Title: Sus scrofa PIP4P1 Phosphatidylinositol-4,5-bisphosphate 4-phosphatase

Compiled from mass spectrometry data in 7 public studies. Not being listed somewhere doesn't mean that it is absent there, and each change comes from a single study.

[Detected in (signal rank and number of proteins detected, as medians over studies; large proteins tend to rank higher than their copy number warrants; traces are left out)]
* pituitary gland — #2000 of 6400 (1 study)
* proximal colon — #2200 of 3500 (1 study)
* lung — #3000 of 6100 (1 study)
* pancreatic ductal organoids — #4900 of 8300 (1 study)
* anterior pituitary cells — #4300 of 6400 (1 study)
* pancreas — #4700 of 6900 (1 study)

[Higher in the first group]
* longissimus dorsi muscle of small-body Lijiang pigs; 6 months vs 0 months old, small-body Lijiang pigs: 1.8-fold (n=3)